**Apmap – Adipocyte plasma membrane-associated protein, Rattus norvegicus**

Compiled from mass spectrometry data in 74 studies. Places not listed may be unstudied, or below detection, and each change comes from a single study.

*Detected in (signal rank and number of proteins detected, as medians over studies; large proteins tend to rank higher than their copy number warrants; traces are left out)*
- kidney tubules; #240 of 5900 (1 study)
- R28 cells; #230 of 4200 (1 study)
- glomerulus; #310 of 6200 (1 study)
- kidney; #450 of 4000 (6 studies, 370 to 650)
- Sertoli cells; #630 of 4400 (1 study)
- liver; #610 of 3300 (12 studies, middle half 480 to 850)
- submandibular gland; #940 of 4700 (1 study)
- prostate; #870 of 3900 (1 study)
- nucleus accumbens; #1100 of 5900 (2 studies, 540 to 1600)
- spinal cord; #1100 of 5500 (4 studies, 160 to 1600)
- lung; #1100 of 5100 (3 studies, 1100 to 1600)
- primary hepatocytes; #700 of 2200 (1 study)
- spermatocytes; #1100 of 4300 (1 study)
- spermatids; #1200 of 4200 (1 study)
- cerebellum molecular layer; #1300 of 5100 (1 study)
- RCS cells; #1100 of 3400 (1 study)
- primitive heart tube; #1600 of 7100 (1 study)
- INS-1E cells; #2000 of 10000 (1 study)
- INS-1 cells; #1400 of 5000 (1 study)
- NR8383 cells; #1600 of 6000 (1 study)
- medial amygdala; #1500 of 4500 (1 study)
- cerebellar white matter; #1500 of 4900 (1 study)
- INS-1 832/13 cells; #1200 of 3200 (1 study)
- ovary; #1200 of 2400 (1 study)
- cochlea; #1100 of 2000 (1 study)
- heart left ventricle; #1400 of 3400 (3 studies, 1200 to 2500)
- heart primordium; #2100 of 7200 (1 study)
- neurointermediate lobe of pituitary; #2200 of 7400 (2 studies, 1800 to 2600)
- cortical neurons; #1800 of 4700 (1 study)
- left atrium; #2000 of 5600 (1 study)
- cultured neuronal cells; #2100 of 6300 (1 study)
- testis; #1500 of 3000 (4 studies, 1300 to 2500)
- astrocytes; #1600 of 3700 (1 study)
- right ventricle; #2000 of 5300 (1 study)
- skeletal muscle; #1400 of 2600 (2 studies, 1100 to 1700)
- cardiomyocyte-neuron co-culture; #1400 of 2500 (1 study)
- trigeminal ganglion; #1900 of 4800 (1 study)
- lateral septum; #1700 of 3800 (1 study)
- spleen; #1400 of 2600 (1 study)
- right atrium; #2100 of 5700 (1 study)
- brain; #1500 of 2800 (5 studies, 1400 to 2900)
- hippocampus; #2000 of 4600 (8 studies, middle half 1600 to 2600)
- heart; #2200 of 5500 (4 studies, 1700 to 2800)
- atrial cardiomyocytes; #2000 of 4400 (1 study)
- left ventricle; #2200 of 5400 (1 study)
- oligodendrocyte precursor cells; #1800 of 3400 (1 study)
- frontal cortex; #2300 of 5800 (2 studies, 2000 to 2700)
- heart ventricle; #1400 of 2100 (1 study)
- cardiac fibroblasts; #1700 of 2800 (1 study)
- bone marrow mesenchymal stromal cells; #2900 of 7300 (1 study)
- neocortex; #2000 of 3300 (1 study)
- cardiomyocytes; #2300 of 4200 (2 studies, 1800 to 2700)
- medial prefrontal cortex; #2500 of 4500 (1 study)

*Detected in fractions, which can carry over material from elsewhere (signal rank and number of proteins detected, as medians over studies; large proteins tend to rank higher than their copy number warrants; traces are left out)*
- liver, microsomes; #370 of 5400 (1 study)
- brain, synaptic vesicles; #580 of 3200 (1 study)
- INS-1E cells, membranes; #1100 of 9300 (1 study)
- cultured neurons, membranes; #640 of 2300 (1 study)
- L6 myoblasts, membranes; #1500 of 6200 (1 study)

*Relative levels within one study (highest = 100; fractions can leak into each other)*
- kidney 100, liver 78, lung 15, testis 12, down to spleen 8
- kidney 100, lung 23, skeletal muscle 20, testis 13
- kidney 100, liver 66, brain 23, testis 23
- fractions of INS-1E cells: membranes 100, whole 55, nucleus 25, cytoplasm 1

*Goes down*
- thapsigargin 200 nM (16 h) vs untreated, in rat INS-1E insulinoma cells: 1.7× (n=2)
- thapsigargin 200 nM (24 h) vs untreated, in rat INS-1E insulinoma cells: 2.2× (n=2)

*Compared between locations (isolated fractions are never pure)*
- brain vs liver, in Rattus norvegicus: 2.8× lower (n=3)
- defect callus with scaffold vs contralateral bone, diabetic rats, 21 days, in femoral bone tissue of rats: 1.3× lower (n=4)
- cytoplasm vs total lysate, in Rattus norvegicus INS-1E cells: 83× lower (n=3)
- nucleus vs total lysate, in Rattus norvegicus INS-1E cells: 2.3× lower (n=3)
- kidney vs lung, in Rattus norvegicus: 7.2× higher (n=8, technical repeats)
- tubules vs glomeruli, after ex vivo perifusion, in Rattus norvegicus: 1.8× higher (n=3)
- liver vs brain, in Rattus norvegicus: 6.9× higher (n=8, technical repeats)
- lung vs kidney, in Rattus norvegicus: 4.6× lower (n=4)
- leg muscle vs kidney, in Rattus norvegicus: 4.5× lower (n=4)
- testis vs liver, both fresh frozen, in Rattus norvegicus: 8.2× lower (n=4)
- testis vs kidney, in Rattus norvegicus: 7.5× lower (n=4)
- testis vs liver, in Rattus norvegicus: 2.7× lower (n=3)